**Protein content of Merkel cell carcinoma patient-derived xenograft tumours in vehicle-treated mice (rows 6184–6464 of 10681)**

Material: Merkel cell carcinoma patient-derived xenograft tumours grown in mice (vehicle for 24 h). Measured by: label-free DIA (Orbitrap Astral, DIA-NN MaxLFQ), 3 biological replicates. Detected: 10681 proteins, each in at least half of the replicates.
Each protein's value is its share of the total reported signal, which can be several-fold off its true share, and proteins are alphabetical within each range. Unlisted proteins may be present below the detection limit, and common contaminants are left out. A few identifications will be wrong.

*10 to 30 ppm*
Alpha- and gamma-adaptin-binding protein p34 (AAGAB) [Q6PD74]; ATP-binding cassette sub-family B member 10, mitochondrial (ABCB10) [Q9NRK6]; ATP-binding cassette sub-family C member 4 (ABCC4) [O15439]; Acetyl-coenzyme A synthetase, cytoplasmic (ACSS2) [Q9NR19]; Protein argonaute-3 (AGO3) [Q9H9G7]; N-acetylglucosamine-6-phosphate deacetylase (AMDHD2) [Q9Y303]; Anaphase-promoting complex subunit 10 (ANAPC10) [Q9UM13]; Anaphase-promoting complex subunit 16 (ANAPC16) [Q96DE5]; Apolipoprotein L2 (APOL2) [Q9BQE5]; Rho GTPase-activating protein 12 (ARHGAP12) [Q8IWW6]; Arsenite methyltransferase (AS3MT) [Q9HBK9]; Arf-GAP with SH3 domain, ANK repeat and PH domain-containing protein 2 (ASAP2) [O43150]; Polyamine-transporting ATPase 13A3 (ATP13A3) [Q9H7F0]; Phospholipid-transporting ATPase IB (ATP8A2) [Q9NTI2]; Probable phospholipid-transporting ATPase IIA (ATP9A) [O75110]; Beta-secretase 1 (BACE1) [P56817]; B-cell CLL/lymphoma 7 protein family member C (BCL7C) [Q8WUZ0]; Beclin-1 (BECN1) [Q14457].
BRD4-interacting chromatin-remodeling complex-associated protein-like (BICRAL) [Q6AI39]; BolA-like protein 1 (BOLA1) [Q9Y3E2]; Bromodomain and PHD finger-containing protein 3 (BRPF3) [Q9ULD4]; Uncharacterized protein C6orf136 (C6orf136) [Q5SQH8]; UPF0415 protein C7orf25 (C7orf25) [Q9BPX7]; Uncharacterized protein C8orf88 (C8orf88) [P0DMB2]; Splicing factor Cactin (CACTIN) [Q8WUQ7]; Calcium/calmodulin-dependent protein kinase type 1D (CAMK1D) [Q8IU85]; Calmodulin-lysine N-methyltransferase (CAMKMT) [Q7Z624]; Calpain-5 (CAPN5) [O15484]; Cerebellin-1 (CBLN1) [P23435]; E3 SUMO-protein ligase CBX4 (CBX4) [O00257]; Putative coiled-coil domain-containing protein 144 N-terminal-like (CCDC144NL) [Q6NUI1]; Coiled-coil domain-containing protein 85C (CCDC85C) [A6NKD9]; Cyclin-L2 (CCNL2) [Q96S94]; Cyclin-Y-like protein 1 (CCNYL1) [Q8N7R7]; Serine/threonine-protein kinase MRCK alpha (CDC42BPA) [Q5VT25]; Cell division cycle 7-related protein kinase (CDC7) [O00311].
Sororin (CDCA5) [Q96FF9]; Cadherin-1 (CDH1) [P12830]; Cyclin-dependent kinase 17 (CDK17) [Q00537]; Chromodomain Y-like protein (CDYL) [Q9Y232]; CUGBP Elav-like family member 4 (CELF4) [Q9BZC1]; Centrosomal AT-AC splicing factor (CENATAC) [Q86UT8]; Centromere protein M (CENPM) [Q9NSP4]; Centrosomal protein of 152 kDa (CEP152) [O94986]; Centrosomal protein of 44 kDa (CEP44) [Q9C0F1]; Ceramide synthase 1 (CERS1) [P27544]; Ceramide synthase 5 (CERS5) [Q8N5B7]; Small ribosomal subunit protein mS37 (CHCHD1) [Q96BP2]; Charged multivesicular body protein 7 (CHMP7) [Q8WUX9]; Carbohydrate sulfotransferase 12 (CHST12) [Q9NRB3]; Claudin domain-containing protein 1 (CLDND1) [Q9NY35]; Citramalyl-CoA lyase, mitochondrial (CLYBL) [Q8N0X4]; CCR4-NOT transcription complex subunit 4 (CNOT4) [O95628]; CCR4-NOT transcription complex subunit 6-like (CNOT6L) [Q96LI5].
Collagen alpha-2(V) chain (COL5A2) [P05997]; COMM domain-containing protein 7 (COMMD7) [Q86VX2]; COMM domain-containing protein 9 (COMMD9) [Q9P000]; CXXC-type zinc finger protein 5 (CXXC5) [Q7LFL8]; mRNA-decapping enzyme 1B (DCP1B) [Q8IZD4]; Epithelial discoidin domain-containing receptor 1 (DDR1) [Q08345]; Peroxisomal 2,4-dienoyl-CoA reductase [(3E)-enoyl-CoA-producing] (DECR2) [Q9NUI1]; Deoxyguanosine kinase, mitochondrial (DGUOK) [Q16854]; ATP synthase subunit s, mitochondrial (DMAC2L) [Q99766]; Dynamin-3 (DNM3) [Q9UQ16]; DNA (cytosine-5)-methyltransferase 3B (DNMT3B) [Q9UBC3]; Deoxyhypusine hydroxylase (DOHH) [Q9BU89]; Protein DOP1B (DOP1B) [Q9Y3R5]; Segment polarity protein dishevelled homolog DVL-3 (DVL3) [Q92997]; EGF-containing fibulin-like extracellular matrix protein 2 (EFEMP2) [O95967]; Ephrin-B3 (EFNB3) [Q15768]; Elongin-A2 (ELOA2) [Q8IYF1]; Band 4.1-like protein 5 (EPB41L5) [Q9HCM4].
N-acetyltransferase ESCO2 (ESCO2) [Q56NI9]; EVI5-like protein (EVI5L) [Q96CN4]; Exocyst complex component 6 (EXOC6) [Q8TAG9]; Exostosin-2 (EXT2) [Q93063]; Exostosin-like 2 (EXTL2) [Q9UBQ6]; Protein FAM118A (FAM118A) [Q9NWS6]; Protein FAM3B (FAM3B) [P58499]; F-BAR domain only protein 1 (FCHO1) [O14526]; FYVE, RhoGEF and PH domain-containing protein 2 (FGD2) [Q7Z6J4]; Fibroblast growth factor 13 (FGF13) [Q92913]; FHF complex subunit HOOK interacting protein 2A (FHIP2A) [Q5W0V3]; Choline/ethanolamine transporter FLVCR1 (FLVCR1) [Q9Y5Y0]; Forkhead box protein O6 (FOXO6) [A8MYZ6]; Plasma alpha-L-fucosidase (FUCA2) [Q9BTY2]; Neutral alpha-glucosidase C (GANC) [Q8TET4]; Gem-associated protein 6 (GEMIN6) [Q8WXD5]; Glucose-induced degradation protein 4 homolog (GID4) [Q8IVV7]; Alpha-galactosidase A (GLA) [P06280].
Guanine nucleotide-binding protein G(z) subunit alpha (GNAZ) [P19086]; Golgin subfamily A member 1 (GOLGA1) [Q92805]; Growth factor receptor-bound protein 7 (GRB7) [Q14451]; Gremlin-1 (GREM1) [O60565]; Glycogen [starch] synthase, muscle (GYS1) [P13807]; HAUS augmin-like complex subunit 7 (HAUS7) [Q99871]; Hexosaminidase D (HEXD) [Q8WVB3]; Homer protein homolog 1 (HOMER1) [Q86YM7]; Homeobox protein Hox-C10 (HOXC10) [Q9NYD6]; Little elongation complex subunit 1 (ICE1) [Q9Y2F5]; Interferon-induced protein with tetratricopeptide repeats 5 (IFIT5) [Q13325]; Insulin-like growth factor 1 (IGF1) [P05019]; Insulin-like growth factor 1 receptor (IGF1R) [P08069]; Interleukin-1 receptor accessory protein (IL1RAP) [Q9NPH3]; Innate immunity activator protein (INAVA) [Q3KP66]; INO80 complex subunit E (INO80E) [Q8NBZ0]; IQ calmodulin-binding motif-containing protein 1 (IQCB1) [Q15051]; IQ motif and SEC7 domain-containing protein 1 (IQSEC1) [Q6DN90].
Integrin alpha-1 (ITGA1) [P56199]; Integrin beta-5 (ITGB5) [P18084]; Inositol-trisphosphate 3-kinase A (ITPKA) [P23677]; Inositol 1,4,5-trisphosphate-gated calcium channel ITPR2 (ITPR2) [Q14571]; Tyrosine-protein kinase JAK1 (JAK1) [P23458]; Keratinocyte differentiation factor 1 (KDF1) [Q8NAX2]; Lysine-specific demethylase 4A (KDM4A) [O75164]; Bifunctional peptidase and arginyl-hydroxylase JMJD5 (KDM8) [Q8N371]; Dyslexia-associated protein KIAA0319-like protein (KIAA0319L) [Q8IZA0]; Kinesin-like protein KIF3B (KIF3B) [O15066]; Importin subunit alpha-6 (KPNA5) [O15131]; Laminin subunit alpha-1 (LAMA1) [P25391]; Ligand-dependent corepressor (LCOR) [Q96JN0]; DNA ligase 4 (LIG4) [P49917]; LIM domain kinase 2 (LIMK2) [P53671]; LIX1-like protein (LIX1L) [Q8IVB5]; Leucine-rich repeat-containing protein 14 (LRRC14) [Q15048]; Volume-regulated anion channel subunit LRRC8C (LRRC8C) [Q8TDW0].
Volume-regulated anion channel subunit LRRC8D (LRRC8D) [Q7L1W4]; Latent-transforming growth factor beta-binding protein 2 (LTBP2) [Q14767]; Protein LTV1 homolog (LTV1) [Q96GA3]; MAD2L1-binding protein (MAD2L1BP) [Q15013]; Membrane-associated guanylate kinase, WW and PDZ domain-containing protein 1 (MAGI1) [Q96QZ7]; Mastermind-like protein 3 (MAML3) [Q96JK9]; Alpha-mannosidase 2 (MAN2A1) [Q16706]; Dual specificity mitogen-activated protein kinase kinase 7 (MAP2K7) [O14733]; Mitogen-activated protein kinase kinase kinase 6 (MAP3K6) [O95382]; MAP kinase-activated protein kinase 3 (MAPKAPK3) [Q16644]; Multiple coagulation factor deficiency protein 2 (MCFD2) [Q8NI22]; Mediator of RNA polymerase II transcription subunit 10 (MED10) [Q9BTT4]; Mediator of RNA polymerase II transcription subunit 13 (MED13) [Q9UHV7]; Mediator of RNA polymerase II transcription subunit 28 (MED28) [Q9H204]; 12S rRNA N(4)-cytidine methyltransferase METTL15 (METTL15) [A6NJ78]; Major facilitator superfamily domain-containing protein 6 (MFSD6) [Q6ZSS7]; Multiple inositol polyphosphate phosphatase 1 (MINPP1) [Q9UNW1]; Vacuolar fusion protein MON1 homolog A (MON1A) [Q86VX9].
Macrophage-expressed gene 1 protein (MPEG1) [Q2M385]; Mitochondrial amidoxime-reducing component 1 (MTARC1) [Q5VT66]; Protein L-Myc (MYCL) [P12524]; Myeloid differentiation primary response protein MyD88 (MYD88) [Q99836]; N-acetylated-alpha-linked acidic dipeptidase 2 (NAALAD2) [Q9Y3Q0]; Alpha-N-acetylglucosaminidase (NAGLU) [P54802]; Neutrophil cytosol factor 2 (NCF2) [P19878]; Nuclear receptor corepressor 1 (NCOR1) [O75376]; Peptide-N(4)-(N-acetyl-beta-glucosaminyl)asparagine amidase (NGLY1) [Q96IV0]; Neugrin (NGRN) [Q9NPE2]; Nicotinamide/nicotinic acid mononucleotide adenylyltransferase 1 (NMNAT1) [Q9HAN9]; NPC intracellular cholesterol transporter 1 (NPC1) [O15118]; Nik-related protein kinase (NRK) [Q7Z2Y5]; 7-methylguanosine phosphate-specific 5'-nucleotidase (NT5C3B) [Q969T7]; Cytosolic Fe-S cluster assembly factor NUBP1 (NUBP1) [P53384]; FMR1-interacting protein NUFIP1 (NUFIP1) [Q9UHK0]; Polyadenylate-binding protein 5 (PABPC5) [Q96DU9]; Paladin (PALD1) [Q9ULE6].
Pantothenate kinase 2, mitochondrial (PANK2) [Q9BZ23]; Partitioning defective 6 homolog alpha (PARD6A) [Q9NPB6]; Polycomb group RING finger protein 3 (PCGF3) [Q3KNV8]; Programmed cell death protein 7 (PDCD7) [Q8N8D1]; Phosducin-like protein (PDCL) [Q13371]; Phosphatase and actin regulator 4 (PHACTR4) [Q8IZ21]; Phosphorylase b kinase regulatory subunit beta (PHKB) [Q93100]; Phosphatidylinositol 4-kinase type 2-beta (PI4K2B) [Q8TCG2]; Phosphatidylinositol 4-phosphate 3-kinase C2 domain-containing subunit alpha (PIK3C2A) [O00443]; Phosphatidylinositol 3-kinase regulatory subunit alpha (PIK3R1) [P27986]; Phosphatidylinositol 5-phosphate 4-kinase type-2 alpha (PIP4K2A) [P48426]; Homeobox protein PKNOX1 (PKNOX1) [P55347]; 85/88 kDa calcium-independent phospholipase A2 (PLA2G6) [O60733]; Phospholipase D2 (PLD2) [O14939]; Pleckstrin (PLEK) [P08567]; Proteolipid protein 2 (PLP2) [Q04941]; DNA polymerase iota (POLI) [Q9UNA4]; Liprin-beta-1 (PPFIBP1) [Q86W92].
PR domain zinc finger protein 15 (PRDM15) [P57071]; DNA-directed primase/polymerase protein (PRIMPOL) [Q96LW4]; 5'-AMP-activated protein kinase subunit beta-1 (PRKAB1) [Q9Y478]; Proline-serine-threonine phosphatase-interacting protein 2 (PSTPIP2) [Q9H939]; Tyrosine-protein phosphatase non-receptor type 9 (PTPN9) [P43378]; PWWP domain-containing DNA repair factor 3A (PWWP3A) [Q2TAK8]; Peroxidasin homolog (PXDN) [Q92626]; Glycogen phosphorylase, liver form (PYGL) [P06737]; Ras-related protein Rab-9A (RAB9A) [P51151]; Ankycorbin (RAI14) [Q9P0K7]; Ras GTPase-activating protein 1 (RASA1) [P20936]; Ras GTPase-activating protein 2 (RASA2) [Q15283]; RNA-binding motif, single-stranded-interacting protein 3 (RBMS3) [Q6XE24]; Calcipressin-3 (RCAN3) [Q9UKA8]; RalBP1-associated Eps domain-containing protein 2 (REPS2) [Q8NFH8]; Riboflavin kinase (RFK) [Q969G6]; Regulator of G-protein signaling 19 (RGS19) [P49795]; Rhomboid domain-containing protein 3 (RHBDD3) [Q9Y3P4].
E3 ubiquitin-protein transferase RMND5A (RMND5A) [Q9H871]; E3 ubiquitin-protein ligase RNF169 (RNF169) [Q8NCN4]; E3 ubiquitin-protein ligase RNF25 (RNF25) [Q96BH1]; RNA polymerase I-specific transcription initiation factor RRN3 (RRN3) [Q9NYV6]; Ryanodine receptor 2 (RYR2) [Q92736]; Protein Smaug homolog 2 (SAMD4B) [Q5PRF9]; Syndecan-1 (SDC1) [P18827]; Succinate dehydrogenase assembly factor 3, mitochondrial (SDHAF3) [Q9NRP4]; Serine dehydratase-like (SDSL) [Q96GA7]; SEC14-like protein 2 (SEC14L2) [O76054]; Semaphorin-6A (SEMA6A) [Q9H2E6]; Sentrin-specific protease 8 (SENP8) [Q96LD8]; Histone-lysine N-methyltransferase SETMAR (SETMAR) [Q53H47]; Signal-induced proliferation-associated 1-like protein 2 (SIPA1L2) [Q9P2F8]; Spindle and kinetochore-associated protein 2 (SKA2) [Q8WVK7]; Solute carrier family 15 member 4 (SLC15A4) [Q8N697]; Sarcolemmal membrane-associated protein (SLMAP) [Q14BN4]; Nonsense-mediated mRNA decay factor SMG7 (SMG7) [Q92540].
Clathrin coat assembly protein AP180 (SNAP91) [O60641]; Mitochondria-eating protein (SPATA18) [Q8TC71]; Protein spinster homolog 1 (SPNS1) [Q9H2V7]; Serum response factor-binding protein 1 (SRFBP1) [Q8NEF9]; Sushi repeat-containing protein SRPX2 (SRPX2) [O60687]; Afadin- and alpha-actinin-binding protein (SSX2IP) [Q9Y2D8]; Alpha-N-acetylneuraminate alpha-2,8-sialyltransferase ST8SIA3 (ST8SIA3) [O43173]; Syntaxin-18 (STX18) [Q9P2W9]; Syntaxin-3 (STX3) [Q13277]; Synaptotagmin-13 (SYT13) [Q7L8C5]; KICSTOR complex protein SZT2 (SZT2) [Q5T011]; TBC1 domain family member 13 (TBC1D13) [Q9NVG8]; TBC1 domain family member 2B (TBC1D2B) [Q9UPU7]; TBC1 domain family member 7 (TBC1D7) [Q9P0N9]; TBC1 domain family member 8 (TBC1D8) [O95759]; TIMELESS-interacting protein (TIPIN) [Q9BVW5]; TLC domain-containing protein 3A (TLCD3A) [Q8TBR7]; Serine/threonine-protein kinase tousled-like 1 (TLK1) [Q9UKI8].
Transmembrane and coiled-coil domains protein 2 (TMCC2) [O75069]; Transmembrane protein 104 (TMEM104) [Q8NE00]; Transmembrane protein 120B (TMEM120B) [A0PK00]; Proton-transporting V-type ATPase complex assembly regulator TMEM9 (TMEM9) [Q9P0T7]; Thymosin beta-10 (TMSB10) [P63313]; Trinucleotide repeat-containing gene 6A protein (TNRC6A) [Q8NDV7]; Torsin-1A (TOR1A) [O14656]; Trafficking protein particle complex subunit 10 (TRAPPC10) [P48553]; E3 ubiquitin-protein ligase TRIM47 (TRIM47) [Q96LD4]; E3 ubiquitin-protein ligase TRIM56 (TRIM56) [Q9BRZ2]; tRNA (guanine(26)-N(2))-dimethyltransferase (TRMT1) [Q9NXH9]; Tetratricopeptide repeat protein 17 (TTC17) [Q96AE7]; Tetratricopeptide repeat protein 28 (TTC28) [Q96AY4]; Transcription termination factor 2 (TTF2) [Q9UNY4]; Thioredoxin-interacting protein (TXNIP) [Q9H3M7]; Non-receptor tyrosine-protein kinase TYK2 (TYK2) [P29597]; Ubinuclein-2 (UBN2) [Q6ZU65]; Ubiquitin-related modifier 1 (URM1) [Q9BTM9].
Ubiquitin carboxyl-terminal hydrolase 42 (USP42) [Q9H9J4]; rRNA-processing protein UTP23 homolog (UTP23) [Q9BRU9]; UV-stimulated scaffold protein A (UVSSA) [Q2YD98]; von Hippel-Lindau disease tumor suppressor (VHL) [P40337]; Vacuolar protein sorting-associated protein 37B (VPS37B) [Q9H9H4]; WD repeat-containing protein 20 (WDR20) [Q8TBZ3]; WD repeat, SAM and U-box domain-containing protein 1 (WDSUB1) [Q8N9V3]; Transcriptional coactivator YAP1 (YAP1) [P46937]; Zinc finger and BTB domain-containing protein 17 (ZBTB17) [Q13105]; Zinc finger and BTB domain-containing protein 44 (ZBTB44) [Q8NCP5]; Zinc finger CCHC domain-containing protein 10 (ZCCHC10) [Q8TBK6]; Zinc finger CCHC domain-containing protein 14 (ZCCHC14) [Q8WYQ9]; Palmitoyltransferase ZDHHC15 (ZDHHC15) [Q96MV8]; Zinc finger protein 1 homolog (ZFP1) [Q6P2D0]; Zinc finger protein 64 (ZFP64) [Q9NTW7]; Zinc finger protein ZFPM1 (ZFPM1) [Q8IX07]; Zinc fingers and homeoboxes protein 3 (ZHX3) [Q9H4I2]; Zinc finger protein 345 (ZNF345) [Q14585].
Zinc finger protein 362 (ZNF362) [Q5T0B9]; Zinc finger protein 445 (ZNF445) [P59923]; Zinc finger protein 467 (ZNF467) [Q7Z7K2]; Zinc finger protein 480 (ZNF480) [Q8WV37]; Zinc finger protein 607 (ZNF607) [Q96SK3]; Zinc finger protein 623 (ZNF623) [O75123]; Zinc finger protein 684 (ZNF684) [Q5T5D7]; Zinc finger protein 773 (ZNF773) [Q6PK81]; U2 small nuclear ribonucleoprotein auxiliary factor 35 kDa subunit-related protein 2 (ZRSR2) [Q15696]; Zinc finger and SCAN domain-containing protein 21 (ZSCAN21) [Q9Y5A6]; Zinc finger ZZ-type and EF-hand domain-containing protein 1 (ZZEF1) [O43149].